**Sus scrofa DDHD2 – DDHD domain containing 2**

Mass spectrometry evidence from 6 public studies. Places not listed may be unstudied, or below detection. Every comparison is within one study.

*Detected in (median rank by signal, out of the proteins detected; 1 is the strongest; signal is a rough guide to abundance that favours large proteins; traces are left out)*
longissimus dorsi muscle	rank 570 of 5100 (1 study)
pancreas	rank 1500 of 6900 (1 study)
pituitary gland	rank 2800 of 6400 (1 study)
caudate nucleus	rank 2700 of 5100 (1 study)
lung	rank 2800 of 4600 (1 study)
cerebral cortex	rank 2900 of 4600 (1 study)

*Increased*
6 months vs 0 months old, large-body Lijiang pigs — longissimus dorsi muscle of large-body Lijiang pigs — 3.3x (n=3)
6 months vs 0 months old, small-body Lijiang pigs — longissimus dorsi muscle of small-body Lijiang pigs — 3.3x (n=3)

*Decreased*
360 days vs 60 days of age — backfat of Ningxiang barrow pigs — 1.4x (n=3)